== Proteins near NRL5 in Arabidopsis seedlings on control plates: NRL5-miniTurbo versus a free YFP-miniTurbo control ==

NRL5 belongs to the NPH3/RPT2-like (NRL) family of plant-specific proteins, which carry a BTB domain and an NPH3 domain and are linked to hormone and stress responses. NRL5 fused to the biotin ligase miniTurbo was expressed from its own promoter in an nrl5 mutant, so that proteins close to it in living seedlings were biotinylated and then captured on streptavidin. The comparison is against YFP-miniTurbo expressed from the same promoter in wild type. Both sets of seedlings were grown on ordinary agar plates.

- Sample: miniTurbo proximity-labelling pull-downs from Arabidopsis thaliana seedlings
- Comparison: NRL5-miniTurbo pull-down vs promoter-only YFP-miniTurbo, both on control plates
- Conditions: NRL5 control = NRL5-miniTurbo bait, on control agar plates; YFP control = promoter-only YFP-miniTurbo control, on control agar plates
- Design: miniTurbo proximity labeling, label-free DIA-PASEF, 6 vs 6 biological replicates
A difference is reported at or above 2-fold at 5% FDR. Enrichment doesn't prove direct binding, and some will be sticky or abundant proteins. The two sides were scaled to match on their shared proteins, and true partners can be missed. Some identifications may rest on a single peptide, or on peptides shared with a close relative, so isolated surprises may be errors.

Of 1682 proteins tested, 90 were enriched.

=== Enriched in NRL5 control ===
- At1g67900 BTB/POZ domain-containing protein At1g67900 [Q9C9V6] [1200×]
- PIN7 Auxin efflux carrier component 7 [Q940Y5] [230×]
- NPY5 Phototropic-responsive NPH3 family protein NPY5 [Q0WL52] [120×]
- PIN3 Auxin efflux carrier component 3 [Q9S7Z8] [96×]
- At3g26490 BTB/POZ domain-containing protein At3g26490 [Q9LIM6] [87×]
- At5g65910 BSD domain-containing protein [AT5G65910] [85×]
- PIN4 Auxin efflux carrier component 4 [Q8RWZ6] [79×]
- HIPP34 Heavy metal-associated isoprenylated plant protein 34 [Q0WV37] [24×]
- PBL10 Probable serine/threonine-protein kinase PBL10 [P46573] [22×]
- PBL16 Probable serine/threonine-protein kinase PBL16 [Q9FM85] [22×]
- At5g07910 Leucine-rich repeat (LRR) family protein [AT5G07910] [16×]
- CST Probable serine/threonine-protein kinase CST [P27450] [14×]
- At1g53050 F8L10.9 protein [AT1G53050] [14×]
- At1g16860 Uncharacterized membrane protein At1g16860 [Q9FZ45] [12×]
- At1g11330 G-type lectin S-receptor-like serine/threonine-protein kinase At1g11330 [Q9SXB8] [12×]
- At5g47800 BTB/POZ domain-containing protein At5g47800 [Q9FIK1] [12×]
- At1g10140 At1g10140 [AT1G10140] [11×]
- SUC2 Sucrose transport protein SUC2 [Q39231] [11×]
- At5g64850 (thale cress) hypothetical protein [AT5G64850] [10×]
- SUC1 Sucrose transport protein SUC1 [Q39232] [9.1×]
- RKL1/RLK902 Probable inactive receptor kinase At1g48480 [Q9LP77] [9.1×]
- FH6 Formin-like protein 6 [Q9FJX6] [8.4×]
- At1g03740 Protein kinase superfamily protein [AT1G03740] [7.4×]
- At1g54610 Probable serine/threonine-protein kinase At1g54610 [Q9ZVM9] [7.2×]
- PBL17 Probable serine/threonine-protein kinase PBL17 [Q8H1E3] [7.2×]
- At1g11300 G-type lectin S-receptor-like serine/threonine-protein kinase At1g11300 [Q9SXB4] [6.6×]
- RIN4 RPM1-interacting protein 4 [Q8GYN5] [6.6×]
- At4g25620 At4g25620 [AT4G25620] [6.4×]
- CRK1 CDPK-related kinase 1 [O80673] [5.9×]
- PTI12 PTI1-like tyrosine-protein kinase 2 [O49339] [5.9×]
- At5g38990 Probable receptor-like protein kinase At5g38990 [Q9FID9] [5.7×]
- At5g09960 (thale cress) hypothetical protein [AT5G09960] [5.4×]
- PIP1-3 Aquaporin PIP1-3 [Q08733] [5.2×]
- HPCA1 Leucine-rich repeat receptor protein kinase HPCA1 [Q8GZ99] [5.2×]
- SYP132 Syntaxin-132 [Q8VZU2] [4.9×]
- PSI1 Protein PSK SIMULATOR 1 [Q9XID5] [4.7×]
- PTI11 PTI1-like tyrosine-protein kinase 1 [Q8H1G6] [4.7×]
- At5g48800 BTB/POZ domain-containing protein At5g48800 [Q9FKB6] [4.7×]
- At3g48200 Transmembrane protein [AT3G48200] [4.6×]
- LRR-RLK Probable leucine-rich repeat receptor-like serine/threonine-protein kinase At3g14840 [C0LGN2] [4.5×]
- At4g15610 CASP-like protein 1D1 [Q9FE29] [4.5×]
- CBC1 Serine/threonine-protein kinase 54 [Q9SSA4] [4.5×]
- RPT3 Root phototropism protein 3 [Q9FMF5] [4.4×]
- RPT2 Root phototropism protein 2 [Q682S0] [4.3×]
- At3g27350 Transcriptional regulator ATRX-like protein [AT3G27350] [4.2×]
- CIPK26 CBL-interacting serine/threonine-protein kinase 26 [Q84VQ3] [3.9×]
- AHA2 ATPase 2, plasma membrane-type [P19456] [3.9×]
- CKL2 Casein kinase 1-like protein 2 [Q9CAI5] [3.8×]
- CBC2 Serine/threonine-protein kinase 52 [Q9FGB1] [3.8×]
- At1g72550 Phenylalanine--tRNA ligase beta subunit, cytoplasmic [Q9SGE9] [3.8×]
- AHA1 ATPase 1, plasma membrane-type [P20649] [3.7×]
- HERK1 Receptor-like protein kinase HERK 1 [Q9LX66] [3.6×]
- At1g53430 Probable LRR receptor-like serine/threonine-protein kinase At1g53430 [C0LGG8] [3.5×]
- PIP2-2 Aquaporin PIP2-2 [P43287] [3.5×]
- XBAT35 Putative E3 ubiquitin-protein ligase XBAT35 [Q4FE47] [3.4×]
- CRK41 Cysteine-rich receptor-like protein kinase 41 [O23081] [3.4×]
- FER Receptor-like protein kinase FERONIA [Q9SCZ4] [3.3×]
- PIP2-7 Aquaporin PIP2-7 [P93004] [3.3×]
- SYP71 Syntaxin-71 [Q9SF29] [3.2×]
- ACA8 Calcium-transporting ATPase 8, plasma membrane-type [Q9LF79] [3.2×]
- CRRSP38 Cysteine-rich repeat secretory protein 38 [Q9LRJ9] [3.2×]
- At4g18820 Protein STICHEL-like 3 [F4JRP0] [3.1×]
- DOT3 BTB/POZ domain-containing protein DOT3 [Q9LFU0] [3.1×]
- At1g30070 Calcyclin-binding protein [AT1G30070] [3.1×]
- ABCB20 ABC transporter B family member 20 [Q9M3B9] [3.1×]
- CPK21 Calcium-dependent protein kinase 21 [Q9ZSA2] [3×]
- TMK4 Receptor-like kinase TMK4 [Q9LK43] [3×]
- PIP1-2 Aquaporin PIP1-2 [Q06611] [2.9×]
- HIR2 Hypersensitive-induced response protein 2 [Q9CAR7] [2.9×]
- SR1IP1 BTB/POZ domain-containing protein SR1IP1 [Q66GP0] [2.9×]
- At5g04550 (thale cress) hypothetical protein [AT5G04550] [2.8×]
- PIP1-5 Probable aquaporin PIP1-5 [Q8LAA6] [2.7×]
- SCAMP4 Secretory carrier-associated membrane protein 4 [Q9C6X2] [2.7×]
- AHA11 ATPase 11, plasma membrane-type [Q9LV11] [2.7×]
- PCMP-E92 Putative pentatricopeptide repeat-containing protein At3g18840 [Q9LHN5] [2.6×]
- PIP1.4 Probable aquaporin PIP1-4 [Q39196] [2.6×]
- At1g73650 Steroid 5-alpha reductase C-terminal domain-containing protein [AT1G73650] [2.5×]
- At3g63260 non-specific serine/threonine protein kinase [AT3G63260] [2.4×]
- RPS27AA/RPS27AB/RPS27AC Ubiquitin-ribosomal protein eS31z fusion protein [P59271] [2.4×]
- At4g24830 Argininosuccinate synthase, chloroplastic [Q9SZX3] [2.3×]
- PIP2-1 Aquaporin PIP2-1 [P43286] [2.3×]
- MAPKKK3 Mitogen-activated protein kinase kinase kinase 3 [F4HRJ4] [2.3×]
- UGT80A2 Sterol 3-beta-glucosyltransferase UGT80A2 [Q9M8Z7] [2.2×]
- At1g52320 Kinesin-like protein [AT1G52320] [2.2×]
- VAMP721/VAMP722 Vesicle-associated membrane protein 721 [Q9ZTW3] [2.1×]
- At2g20550 AT2G20550 protein [AT2G20550] [2.1×]
- At2g02170 Remorin family protein [AT2G02170] [2.1×]
- At5g35200 Putative clathrin assembly protein At5g35200 [Q9LHS0] [2×]
- ABCG36 ABC transporter G family member 36 [Q9XIE2] [2×]

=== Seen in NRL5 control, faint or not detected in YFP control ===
- NPY3 Phototropic-responsive NPH3 family protein NPY3 [Q9FN09] [6/6 replicates]

Enriched proteins include other NPH3-family members (NPY5, with NPY3 detected only alongside NRL5) and the auxin efflux carriers PIN7, PIN3 and PIN4. Plasma membrane kinases (PBL10, PBL16, CST) and the sucrose transporters SUC1 and SUC2 are also enriched, which fits a bait that sits at the cell surface, whereas the free YFP control samples more of the nucleus. Proximity labelling reports neighbours within a few nanometres, not necessarily direct binding partners.